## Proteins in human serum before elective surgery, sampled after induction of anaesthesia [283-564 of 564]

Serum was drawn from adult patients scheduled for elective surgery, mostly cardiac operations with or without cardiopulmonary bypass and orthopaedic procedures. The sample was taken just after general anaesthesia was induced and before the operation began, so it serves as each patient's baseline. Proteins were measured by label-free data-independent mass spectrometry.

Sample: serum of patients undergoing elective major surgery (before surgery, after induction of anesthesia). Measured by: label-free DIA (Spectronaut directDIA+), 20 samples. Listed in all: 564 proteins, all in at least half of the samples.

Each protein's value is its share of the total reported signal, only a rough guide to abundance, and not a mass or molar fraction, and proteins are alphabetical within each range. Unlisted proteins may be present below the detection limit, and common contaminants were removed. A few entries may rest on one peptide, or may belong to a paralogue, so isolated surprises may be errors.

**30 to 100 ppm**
- APOF [Q13790]
- C1QA [P02745]
- CRTAC1 [Q9NQ79]
- IGKV1-37/IGKV1D-37 [A0A075B6S9]
- IGKV2D-29 [A0A075B6S2]
- LCP1 [P13796]
- MARK4 [Q96L34]
- MST1L [Q2TV78]
- PSTK [Q8IV42]
- TBC1D30 [Q9Y2I9]

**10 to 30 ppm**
- ACTA2/ACTG2 [P62736]
- ADAMTS13 [Q76LX8]
- ADAMTSL4 [Q6UY14]
- ADGRG6 [Q86SQ4]
- ALDOB [P05062]
- B2M [P61769]
- BLTP2 [Q14667]
- CA1 [P00915]
- CA2 [P00918]
- CAT [P04040]
- CDKL3 [Q8IVW4]
- CETP [P11597]
- CFHR3 [Q02985]
- CFHR5 [Q9BXR6]
- CFL1 [P23528]
- CHL1 [O00533]
- CKM [P06732]
- CLCN1 [P35523]
- CNTN1 [Q12860]
- COL18A1 [P39060]
- COLEC10 [Q9Y6Z7]
- COLEC11 [Q9BWP8]
- COMP [P49747]
- CRP [P02741]
- CSF1R [P07333]
- DBH [P09172]
- ECM1 [Q16610]
- ERCC6 [Q03468]
- F7 [P08709]
- FCGR3B [O75015]
- FNDC9 [Q8TBE3]
- FREM2 [Q5SZK8]
- GAPDH [P04406]
- GDI2 [P50395]
- GGH [Q92820]
- GP1BA [P07359]
- GSR [P00390]
- HFM1 [A2PYH4]
- HSP90B1 [P14625]
- HSPA5 [P11021]
- HSPA7 [P48741]
- HSPA8 [P11142]
- IGFBP4 [P22692]
- IGFBP6 [P24592]
- IGHV2-70 [P01814]
- IGHV3-23 [P01764]
- IGHV3-33 [P01772]
- IGHV4-38-2 [P0DP08]
- IGLV3-1 [P01715]
- IGLV3-27 [P01718]
- IGLV4-60 [A0A075B6I1]
- IL1RAP [Q9NPH3]
- IMPG2 [Q9BZV3]
- KHSRP/FUBP1 [Q92945]
- LAMP2 [P13473]
- LDHB [P07195]
- LECT2 [O14960]
- LGALS3 [P17931]
- LILRA3/LILRB1 [Q8N6C8]
- LTF [P02788]
- MAN1A1 [P33908]
- MINPP1 [Q9UNW1]
- MME [P08473]
- MMP9 [P14780]
- MMRN1 [Q13201]
- OLFM1 [Q99784]
- PCOLCE [Q15113]
- PEPD [P12955]
- PFN1 [P07737]
- PIGR [P01833]
- PLA2G7 [Q13093]
- PLCH1 [Q4KWH8]
- PLXDC2 [Q6UX71]
- PON3 [Q15166]
- PPIA [P62937]
- PPP1R12B [O60237]
- PRDX2 [P32119]
- PROCR [Q9UNN8]
- PRTN3 [P24158]
- PVR [P15151]
- RNF123 [Q5XPI4]
- SAA1 [P0DJI8]
- SERPINA2 [P20848]
- SGSM3 [Q96HU1]
- SH3BGRL3 [Q9H299]
- SNX4 [O95219]
- SOD3 [P08294]
- SP100 [P23497]
- SPP2 [Q13103]
- TAGLN2 [P37802]
- TFRC [P02786]
- TIMP1 [P01033]
- TMEM191C/TMEM191B [A6NGB0]
- TNXB [P22105]
- TTC21B [Q7Z4L5]
- UTP14C [Q5TAP6]
- VASN [Q6EMK4]
- YWHAB [P31946]
- ZNF551 [Q7Z340]

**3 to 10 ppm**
- ADAM28 [Q9UKQ2]
- ALDH1A1 [P00352]
- AMY1B/AMY1C/AMY1A [P0DTE7]
- ANG [P03950]
- ANPEP [P15144]
- ANTXR2 [P58335]
- AOC3 [Q16853]
- AOX1 [Q06278]
- APOA5 [Q6Q788]
- ARHGEF33 [A8MVX0]
- ASB16 [Q96NS5]
- B4GALT1 [P15291]
- BLVRB [P30043]
- CAMTA1 [Q9Y6Y1]
- CCL18 [P55774]
- CD109 [Q6YHK3]
- CDH1 [P12830]
- CDH13 [P55290]
- CGA [P01215]
- COL6A1 [P12109]
- COL6A3 [P12111]
- CPQ [Q9Y646]
- CTBS [Q01459]
- CTSD [P07339]
- CTSG [P08311]
- CUL9 [Q8IWT3]
- DPP4 [P27487]
- EDEM1 [Q92611]
- EEF2 [P13639]
- EFEMP1 [Q12805]
- ELANE [P08246]
- ELP6 [Q0PNE2]
- ENPP2 [Q13822]
- FABP5 [Q01469]
- FBLN5 [Q9UBX5]
- FERMT3 [Q86UX7]
- FGB [P02675]
- FGG [P02679]
- FLNA [P21333]
- FUCA1 [P04066]
- GRM7 [Q14831]
- GSS [P48637]
- GSTO1 [P78417]
- H2AC4/H2AZ1/H2AC11/… [P04908]
- H2BC12/H2BC11/H2BC17/… [O60814]
- H4C1 [P62805]
- HLA-A [P04439]
- HSPG2 [P98160]
- HTRA1 [Q92743]
- ICOSLG [O75144]
- IGF1 [P05019]
- IGFBP2 [P18065]
- IGFBP7 [Q16270]
- IGHV1-58 [A0A0C4DH39]
- IGHV3-35 [A0A0C4DH35]
- IGHV8-51-1 [P0DTE2]
- IGKV2-40/IGKV2D-40 [A0A087WW87]
- IGLV10-54 [A0A075B6I4]
- IGLV5-37 [A0A075B6J1]
- IGLV5-48 [A0A075B6I7]
- IGLV5-52 [A0A0A0MRZ9]
- ITLN1 [Q8WWA0]
- ITPR3 [Q14573]
- LCN2 [P80188]
- LDHA [P00338]
- MAN2A1 [Q16706]
- MAP3K1 [Q13233]
- MCAM [P43121]
- MEGF8 [Q7Z7M0]
- MMP2 [P08253]
- MMRN2 [Q9H8L6]
- MPO [P05164]
- MRC1 [P22897]
- MSN [P26038]
- MVP [Q14764]
- NANS [Q9NR45]
- NCAM1 [P13591]
- NDUFC1 [O43677]
- NEO1 [Q92859]
- NID1 [P14543]
- NOM1 [Q5C9Z4]
- NRP1 [O14786]
- OAF [Q86UD1]
- PCSK9 [Q8NBP7]
- PDZK1IP1 [Q13113]
- PI16 [Q6UXB8]
- PPIB [P23284]
- PRDX5 [P30044]
- PRDX6 [P30041]
- PTPRF [P10586]
- PTPRG [P23470]
- RAP1B/RAP1A [P61224]
- RARRES2 [Q99969]
- RNASE4 [P34096]
- S100A4 [P26447]
- S100A6 [P06703]
- S100A8 [P05109]
- S100A9 [P06702]
- SAA2 [P0DJI9]
- SEMA4B [Q9NPR2]
- SERPINA11 [Q86U17]
- SERPINE1 [P05121]
- SLC5A3 [P53794]
- SPAG6 [O75602]
- SPARC [P09486]
- SPTSSB [Q8NFR3]
- TAS1R2 [Q8TE23]
- THBS4 [P35443]
- TKT [P29401]
- TLN1 [Q9Y490]
- TNC [P24821]
- TTN [Q8WZ42]
- TUBA4A [P68366]
- TXN [P10599]
- UBB/UBC/RPS27A/… [P0CG47]
- UTRN [P46939]
- VCAM1 [P19320]
- VCL [P18206]
- VNN1 [O95497]

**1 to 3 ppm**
- ABCA13 [Q86UQ4]
- ACTN4/ACTN1 [O43707]
- ALCAM [Q13740]
- AMOTL1 [Q8IY63]
- ANTXR1 [Q9H6X2]
- APOL2 [Q9BQE5]
- ARF3/ARF1/ARF5 [P61204]
- B3GNT2 [Q9NY97]
- CD44 [P16070]
- CENPE [Q02224]
- CHI3L1 [P36222]
- CORO1A [P31146]
- CZIB [Q9NWV4]
- EIF5A/EIF5AL1/EIF5A2 [P63241]
- ENO3 [P13929]
- ERAP2 [Q6P179]
- EXT1 [Q16394]
- FEZ1 [Q99689]
- FUCA2 [Q9BTY2]
- IARS1 [P41252]
- IDH1 [O75874]
- LRP1 [Q07954]
- LTA4H [P09960]
- MB [P02144]
- MENT [Q9BUN1]
- MYH11 [P35749]
- P4HB [P07237]
- PGAM1 [P18669]
- PIM2 [Q9P1W9]
- PROM1 [O43490]
- PSMA1 [P25786]
- RAB11A/RAB11B [P62491]
- RAPGEF1 [Q13905]
- SELENBP1 [Q13228]
- SFTPB [P07988]
- SPARCL1 [Q14515]
- TFPI [P10646]
- TIGD7 [Q6NT04]
- TPI1 [P60174]
- TRHDE [Q9UKU6]
- TUBB1 [Q9H4B7]

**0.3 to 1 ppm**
- CAMKK1 [Q8N5S9]
- CD99 [P14209]
- HPSE [Q9Y251]
- PARVB [Q9HBI1]
- PROSER3 [Q2NL68]
- ZNF16 [P17020]
- ZYX [Q15942]

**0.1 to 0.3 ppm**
- ABHD14B [Q96IU4]
- CALR [P27797]
- NOL8 [Q76FK4]
- OSMR [Q99650]

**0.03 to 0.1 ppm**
- CSMD3 [Q7Z407]
- MTPAP [Q9NVV4]